Title: Saccharomyces cerevisiae GIP2 (GLC7-interacting protein 2) [P40036]

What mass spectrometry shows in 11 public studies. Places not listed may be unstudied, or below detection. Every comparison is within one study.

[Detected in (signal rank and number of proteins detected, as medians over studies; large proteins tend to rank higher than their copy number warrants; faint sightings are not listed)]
* cultured cells; #2700 of 4000 (5 studies, 1600 to 3900)

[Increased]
* Saccharomyces cerevisiae BY4741 cells | 2 h glycerol at 37°C vs glucose, wild type | 7.8x (n=4)
* whole-cell lysates of W303 yeast expressing V5-Pdr3 | PSD1 overexpression import stress vs no stress | 1.8x (n=3)

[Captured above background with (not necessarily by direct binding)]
* streptavidin pull-downs from Saccharomyces cerevisiae cells | Tpk2-TurboID pull-down vs wild type without TurboID | quantified only in Tpk2-TurboID (n=2)

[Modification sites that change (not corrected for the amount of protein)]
* S117 phosphorylation (P40036): Saccharomyces cerevisiae cells grown in SD medium | 8 days of starvation vs exponential growth, both untreated | quantified only in day 8 untreated (n=3)
* S117 phosphorylation (P40036): Saccharomyces cerevisiae BY4741 cells | starvation vs exponential growth | 36x higher (n=2)
* S137 phosphorylation (P40036): Saccharomyces cerevisiae cells grown in synthetic dextrose complete medium | rim15 deletion vs wild type, both treated with rapamycin for 1 h | 2x lower (n=3)
* S194 phosphorylation (P40036): Saccharomyces cerevisiae cells grown in SD medium | PKA inhibitor vs untreated, in exponential growth | 2.7x higher (n=3)
* S194 phosphorylation (P40036): Saccharomyces cerevisiae cells grown in SD medium | 8 days of starvation vs exponential growth, both untreated | 2.8x higher (n=3)
* S194 phosphorylation (P40036): Saccharomyces cerevisiae wild-type cells grown in synthetic dextrose complete medium | nitrogen starvation vs exponential growth, wild type | 1.6x higher (n=6)
* S194 phosphorylation (P40036): Saccharomyces cerevisiae BY4741 cells | starvation vs exponential growth | 24x higher (n=2)
* S213 phosphorylation (P40036): Saccharomyces cerevisiae cells grown in synthetic dextrose complete medium | rim15 deletion vs wild type, both treated with rapamycin for 1 h | 4.2x lower (n=3)
* S213 phosphorylation (P40036): Saccharomyces cerevisiae cells grown in SD medium | 8 days of starvation vs exponential growth, both untreated | quantified only in day 8 untreated (n=3)
* S221 phosphorylation (P40036): Saccharomyces cerevisiae cells grown in synthetic dextrose complete medium | rim15 deletion vs wild type, both treated with rapamycin for 1 h | 2.6x lower (n=3)
* S221 phosphorylation (P40036): Saccharomyces cerevisiae cells grown in SD medium | PKA inhibitor vs untreated, in exponential growth | 3.1x higher (n=3)
* S221 phosphorylation (P40036): Saccharomyces cerevisiae wild-type cells grown in synthetic dextrose complete medium | nitrogen starvation vs exponential growth, wild type | 1.5x higher (n=6)
* S221 phosphorylation (P40036): Saccharomyces cerevisiae BY4741 cells | starvation vs exponential growth | 17x higher (n=2)
* S51 phosphorylation (P40036): Saccharomyces cerevisiae cells grown in synthetic dextrose complete medium | rim15 deletion vs wild type, both treated with rapamycin for 1 h | 3.2x lower (n=3)
* S51 phosphorylation (P40036): Saccharomyces cerevisiae BY4741 cells | starvation vs exponential growth | 9.6x higher (n=2)
* T198 phosphorylation (P40036): Saccharomyces cerevisiae cells grown in SD medium | 8 days of starvation vs exponential growth, both untreated | 5.1x higher (n=3)
* T198 phosphorylation (P40036): Saccharomyces cerevisiae wild-type cells grown in synthetic dextrose complete medium | nitrogen starvation vs exponential growth, wild type | 1.7x higher (n=6)